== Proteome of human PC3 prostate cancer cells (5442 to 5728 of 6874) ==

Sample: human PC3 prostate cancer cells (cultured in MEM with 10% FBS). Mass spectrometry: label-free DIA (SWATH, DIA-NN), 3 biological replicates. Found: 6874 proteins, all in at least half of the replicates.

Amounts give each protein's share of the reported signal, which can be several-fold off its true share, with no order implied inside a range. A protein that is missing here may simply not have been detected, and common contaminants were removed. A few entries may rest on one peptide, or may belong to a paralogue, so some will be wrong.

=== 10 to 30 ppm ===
- AAR2, Protein AAR2 homolog
- ACBD6, Acyl-CoA-binding domain-containing protein 6
- ACHE, Acetylcholinesterase
- AIF1L, Allograft inflammatory factor 1-like
- AK5, Adenylate kinase isoenzyme 5
- ALKBH6, Probable RNA/DNA demethylase ALKBH6
- ANAPC10, Anaphase-promoting complex subunit 10
- AP3S2, AP-3 complex subunit sigma-2
- APAF1, Apoptotic protease-activating factor 1
- ARHGAP21, Rho GTPase-activating protein 21
- ARHGAP45, Rho GTPase-activating protein 45
- ARHGEF5, Rho guanine nucleotide exchange factor 5
- ARID1B, AT-rich interactive domain-containing protein 1B
- ARL5B, ADP-ribosylation factor-like protein 5B
- ARRB1, Beta-arrestin-1
- ARRDC1, Arrestin domain-containing protein 1
- AS3MT, Arsenite methyltransferase
- ASAH2B/ASAH2, Putative inactive neutral ceramidase B
- ATG2B, Autophagy-related protein 2 homolog B
- ATL1, Atlastin-1
- BIRC2, Baculoviral IAP repeat-containing protein 2
- BNIP3L, BCL2/adenovirus E1B 19 kDa protein-interacting protein 3-like
- BOD1L1, Biorientation of chromosomes in cell division protein 1-like 1
- BORCS6, BLOC-1-related complex subunit 6
- BRAF, Serine/threonine-protein kinase B-raf
- BRD8, Bromodomain-containing protein 8
- C1GALT1, Glycoprotein-N-acetylgalactosamine 3-beta-galactosyltransferase 1
- CAMKK2, Calcium/calmodulin-dependent protein kinase kinase 2
- CASP7, Caspase-7
- CCDC90B, Coiled-coil domain-containing protein 90B, mitochondrial
- CCNB2, G2/mitotic-specific cyclin-B2
- CDK5RAP1, Mitochondrial tRNA methylthiotransferase CDK5RAP1
- CDS1, Phosphatidate cytidylyltransferase 1
- CES2, Cocaine esterase
- CGN, Cingulin
- CHCHD1, Small ribosomal subunit protein mS37
- CHEK2, Serine/threonine-protein kinase Chk2
- CHUK, Inhibitor of nuclear factor kappa-B kinase subunit alpha
- CIB1, Calcium and integrin-binding protein 1
- CKAP2, Cytoskeleton-associated protein 2
- CLDN1, Claudin-1
- CMIP, C-Maf-inducing protein
- CMTM6, CKLF-like MARVEL transmembrane domain-containing protein 6
- CNOT4, CCR4-NOT transcription complex subunit 4
- CNOT6L, CCR4-NOT transcription complex subunit 6-like
- CNTNAP3B/CNTNAP3, Contactin-associated protein-like 3B
- COL18A1, Collagen alpha-1(XVIII) chain
- CORO7, Coronin-7
- COX18, Cytochrome c oxidase assembly protein COX18, mitochondrial
- CRAT, Carnitine O-acetyltransferase
- CTBS, Di-N-acetylchitobiase
- CYFIP2, Cytoplasmic FMR1-interacting protein 2
- CYP2S1, Cytochrome P450 2S1
- CYP4F2, Cytochrome P450 4F2
- DCUN1D4, DCN1-like protein 4
- DEF6, Differentially expressed in FDCP 6 homolog
- DENND4B, DENN domain-containing protein 4B
- DHODH, Dihydroorotate dehydrogenase (quinone), mitochondrial
- DHX32, Putative pre-mRNA-splicing factor ATP-dependent RNA helicase DHX32
- DNM1, Dynamin-1
- DOLPP1, Dolichyldiphosphatase 1
- DYM, Dymeclin
- EHMT2, Histone-lysine N-methyltransferase EHMT2
- ELP6, Elongator complex protein 6
- ENPP4, Bis(5'-adenosyl)-triphosphatase ENPP4
- ENTPD6, Ectonucleoside triphosphate diphosphohydrolase 6
- EOGT, EGF domain-specific O-linked N-acetylglucosamine transferase
- EPS8L1, Epidermal growth factor receptor kinase substrate 8-like protein 1
- ETS1, Protein C-ets-1
- EXT2, Exostosin-2
- FAM131B, Protein FAM131B
- FAM210B, Protein FAM210B, mitochondrial
- FBXL20, F-box/LRR-repeat protein 20
- FBXO3, F-box only protein 3
- FBXO30, F-box only protein 30
- FBXO38, F-box only protein 38
- FBXO6, F-box only protein 6
- FCHO2, F-BAR domain only protein 2
- FCSK, L-fucose kinase
- FEZ2, Fasciculation and elongation protein zeta-2
- FGFR1OP2, FGFR1 oncogene partner 2
- FNBP1, Formin-binding protein 1
- FSAF1, 40S small subunit processome assembly factor 1
- GALNT1, Polypeptide N-acetylgalactosaminyltransferase 1
- GFPT2, Glutamine--fructose-6-phosphate aminotransferase [isomerizing] 2
- GGT1, Glutathione hydrolase 1 proenzyme
- GLCCI1, Glucocorticoid-induced transcript 1 protein
- GPS2, G protein pathway suppressor 2
- GPSM1, G-protein-signaling modulator 1
- GRAMD1B, Protein Aster-B
- GTPBP8, GTP-binding protein 8
- HAUS4, HAUS augmin-like complex subunit 4
- HDAC4, Histone deacetylase 4
- HEATR6, HEAT repeat-containing protein 6
- HELLS, Lymphoid-specific helicase
- HLA-E, HLA class I histocompatibility antigen, alpha chain E
- HMGN2, Non-histone chromosomal protein HMG-17
- HMGN5, High mobility group nucleosome-binding domain-containing protein 5
- HPS3, BLOC-2 complex member HPS3
- HSP90AA2P, Heat shock protein HSP 90-alpha A2
- IDO1, Indoleamine 2,3-dioxygenase 1
- IFRD2, Interferon-related developmental regulator 2
- INPP4B, Inositol polyphosphate 4-phosphatase type II
- IRF2BP1, Interferon regulatory factor 2-binding protein 1
- IRF2BP2, Interferon regulatory factor 2-binding protein 2
- IRS1, Insulin receptor substrate 1
- IVNS1ABP, Influenza virus NS1A-binding protein
- JUND, Transcription factor JunD
- KBTBD4, Kelch repeat and BTB domain-containing protein 4
- KCTD21, BTB/POZ domain-containing protein KCTD21
- KCTD3, BTB/POZ domain-containing protein KCTD3
- KCTD5, BTB/POZ domain-containing protein KCTD5
- KCTD9, BTB/POZ domain-containing protein KCTD9
- KDELR1, ER lumen protein-retaining receptor 1
- KDM4B, Lysine-specific demethylase 4B
- KDM5B, Lysine-specific demethylase 5B
- KIF14, Kinesin-like protein KIF14
- KIF23, Kinesin-like protein KIF23
- LIMCH1, LIM and calponin homology domains-containing protein 1
- LIPK, Lipase member K
- LMF1, Lipase maturation factor 1
- LPIN3, Phosphatidate phosphatase LPIN3
- LYRM7, Complex III assembly factor LYRM7
- MACROH2A2, Core histone macro-H2A.2
- MAU2, MAU2 chromatid cohesion factor homolog
- MAZ, Myc-associated zinc finger protein
- MCFD2, Multiple coagulation factor deficiency protein 2
- METTL2A, tRNA N(3)-cytidine methyltransferase METTL2A
- MICAL3, [F-actin]-monooxygenase MICAL3
- MICU2, Calcium uptake protein 2, mitochondrial
- MID1, E3 ubiquitin-protein ligase Midline-1
- MOCS2, Molybdopterin synthase catalytic subunit
- MORF4L2, Mortality factor 4-like protein 2
- MPDZ, Multiple PDZ domain protein
- MRM1, rRNA methyltransferase 1, mitochondrial
- MRM2, rRNA methyltransferase 2, mitochondrial
- MRPL32, Large ribosomal subunit protein bL32m
- MSRB3, Methionine-R-sulfoxide reductase B3
- MTERF4, Transcription termination factor 4, mitochondrial
- MTHFS, 5-formyltetrahydrofolate cyclo-ligase
- MTIF3, Translation initiation factor IF-3, mitochondrial
- MTMR12, Myotubularin-related protein 12
- MTMR9, Myotubularin-related protein 9
- MTR, Methionine synthase
- NAA40, N-alpha-acetyltransferase 40
- NBEA, Neurobeachin
- NCOA3, Nuclear receptor coactivator 3
- NDUFAF5, Arginine-hydroxylase NDUFAF5, mitochondrial
- NECTIN1, Nectin-1
- NEGR1, Neuronal growth regulator 1
- NFATC2IP, NFATC2-interacting protein
- NIPA1, Magnesium transporter NIPA1
- NOMO3/NOMO2, BOS complex subunit NOMO3
- NOTCH2, Neurogenic locus notch homolog protein 2
- NR2C2, Nuclear receptor subfamily 2 group C member 2
- NRBP2, Nuclear receptor-binding protein 2
- NSMCE2, E3 SUMO-protein ligase NSE2
- NT5C3B, 7-methylguanosine phosphate-specific 5'-nucleotidase
- NTHL1, Endonuclease III-like protein 1
- NTN4, Netrin-4
- NVL, Nuclear valosin-containing protein-like
- ORC3, Origin recognition complex subunit 3
- OSBPL5, Oxysterol-binding protein-related protein 5
- PAN2, PAN2-PAN3 deadenylation complex catalytic subunit PAN2
- PARP2, Poly [ADP-ribose] polymerase 2
- PGBD3, PiggyBac transposable element-derived protein 3
- PGGT1B, Geranylgeranyl transferase type-1 subunit beta
- PHC3, Polyhomeotic-like protein 3
- PIK3CA, Phosphatidylinositol 4,5-bisphosphate 3-kinase catalytic subunit alpha isoform
- PMS2, Mismatch repair endonuclease PMS2
- POGLUT2, Protein O-glucosyltransferase 2
- POLB, DNA polymerase beta
- POLR2M, DNA-directed RNA polymerase II subunit GRINL1A
- PPDPF, Pancreatic progenitor cell differentiation and proliferation factor
- PPP1R12C, Protein phosphatase 1 regulatory subunit 12C
- PPP1R2, Protein phosphatase inhibitor 2
- PPP1R3D, Protein phosphatase 1 regulatory subunit 3D
- PRKCZ, Protein kinase C zeta type
- PRRC2B, Protein PRRC2B
- PRTFDC1, Phosphoribosyltransferase domain-containing protein 1
- PTPRJ, Receptor-type tyrosine-protein phosphatase eta
- PXK, PX domain-containing protein kinase-like protein
- RAB2B, Ras-related protein Rab-2B
- RAB6B, Ras-related protein Rab-6B
- RABEP2, Rab GTPase-binding effector protein 2
- RAD9A, Cell cycle checkpoint control protein RAD9A
- RALBP1, RalA-binding protein 1
- RAPGEF6, Rap guanine nucleotide exchange factor 6
- RASAL2, Ras GTPase-activating protein nGAP
- RASSF5, Ras association domain-containing protein 5
- RASSF8, Ras association domain-containing protein 8
- RBM12B, RNA-binding protein 12B
- RBM23, Probable RNA-binding protein 23
- RBPJ, Recombining binding protein suppressor of hairless
- RCAN1, Calcipressin-1
- RCAN3, Calcipressin-3
- RECQL4, ATP-dependent DNA helicase Q4
- RHBDD1, Rhomboid-related protein 4
- RHBDF2, Inactive rhomboid protein 2
- RNF113A, E3 ubiquitin-protein ligase RNF113A
- RNF170, E3 ubiquitin-protein ligase RNF170
- RNGTT, mRNA-capping enzyme
- ROGDI, Protein rogdi homolog
- RPAIN, RPA-interacting protein
- RPS6KA4, Ribosomal protein S6 kinase alpha-4
- RPUSD2, Pseudouridylate synthase RPUSD2
- RSRC2, Arginine/serine-rich coiled-coil protein 2
- RTN2, Reticulon-2
- SAMD1, Sterile alpha motif domain-containing protein 1
- SARDH, Sarcosine dehydrogenase, mitochondrial
- SCD5, Stearoyl-CoA desaturase 5
- SDE2, Splicing regulator SDE2
- SEMA3C, Semaphorin-3C
- SEPSECS, O-phosphoseryl-tRNA(Sec) selenium transferase
- SERINC3, Serine incorporator 3
- SERPINB13, Serpin B13
- SERPINB7, Serpin B7
- SF3B5, Splicing factor 3B subunit 5
- SIDT2, SID1 transmembrane family member 2
- SIGIRR, Single Ig IL-1-related receptor
- SLAIN1, SLAIN motif-containing protein 1
- SLBP, Histone RNA hairpin-binding protein
- SLC16A2, Monocarboxylate transporter 8
- SLC25A25, Mitochondrial adenyl nucleotide antiporter SLC25A25
- SLC25A33, Solute carrier family 25 member 33
- SLC25A52, Mitochondrial nicotinamide adenine dinucleotide transporter SLC25A52
- SLC27A5, Long-chain fatty acid transport protein 5
- SLC39A14, Metal cation symporter ZIP14
- SLC43A1, Large neutral amino acids transporter small subunit 3
- SMPDL3B, Acid sphingomyelinase-like phosphodiesterase 3b
- SNF8, Vacuolar-sorting protein SNF8
- SNTA1, Alpha-1-syntrophin
- SNX21, Sorting nexin-21
- SNX29, Sorting nexin-29
- SPC24, Kinetochore protein Spc24
- SPC25, Kinetochore protein Spc25
- SPCS1, Signal peptidase complex subunit 1
- SPG7, Mitochondrial inner membrane m-AAA protease component paraplegin
- SQLE, Squalene monooxygenase
- SRFBP1, Serum response factor-binding protein 1
- STAG1, Cohesin subunit SA-1
- STX10, Syntaxin-10
- STX18, Syntaxin-18
- STX2, Syntaxin-2
- SVIP, Small VCP/p97-interacting protein
- SYTL2, Synaptotagmin-like protein 2
- TAF5, Transcription initiation factor TFIID subunit 5
- TAF6L, TAF6-like RNA polymerase II p300/CBP-associated factor-associated factor 65 kDa subunit 6L
- TAOK2, Serine/threonine-protein kinase TAO2
- TBC1D20, TBC1 domain family member 20
- TCEA3, Transcription elongation factor A protein 3
- TEX30, Testis-expressed protein 30
- THEM4, Acyl-coenzyme A thioesterase THEM4
- TIMM8B, Mitochondrial import inner membrane translocase subunit Tim8 B
- TMED3, Transmembrane emp24 domain-containing protein 3
- TNXB, Tenascin-X
- TONSL, Tonsoku-like protein
- TOP3A, DNA topoisomerase 3-alpha
- TOP3B, DNA topoisomerase 3-beta-1
- TOR3A, Torsin-3A
- TRIM16, Tripartite motif-containing protein 16
- TRIM27, Zinc finger protein RFP
- TRPT1, tRNA 2'-phosphotransferase 1
- TSPAN15, Tetraspanin-15
- TSPAN6, Tetraspanin-6
- TTC5, Tetratricopeptide repeat protein 5
- TTL, Tubulin--tyrosine ligase
- TUT1, Speckle targeted PIP5K1A-regulated poly(A) polymerase
- TUT7, Terminal uridylyltransferase 7
- TXNDC15, Thioredoxin domain-containing protein 15
- UBASH3B, Ubiquitin-associated and SH3 domain-containing protein B
- UBE2J2, Ubiquitin-conjugating enzyme E2 J2
- UBE2W, Ubiquitin-conjugating enzyme E2 W
- UBL7, Ubiquitin-like protein 7
- UGGT2, UDP-glucose:glycoprotein glucosyltransferase 2
- UTP15, U3 small nucleolar RNA-associated protein 15 homolog
- VPS13D, Intermembrane lipid transfer protein VPS13D
- WLS, Protein wntless homolog
- WTAP, Pre-mRNA-splicing regulator WTAP
- YJU2, Splicing factor YJU2
- YPEL5, Protein yippee-like 5
- ZC3HAV1L, Zinc finger CCCH-type antiviral protein 1-like
- ZCCHC3, Zinc finger CCHC domain-containing protein 3
- ZDHHC5, Palmitoyltransferase ZDHHC5
- ZFP91, E3 ubiquitin-protein ligase ZFP91
- ZNF217, Zinc finger protein 217
- ZNF787, Zinc finger protein 787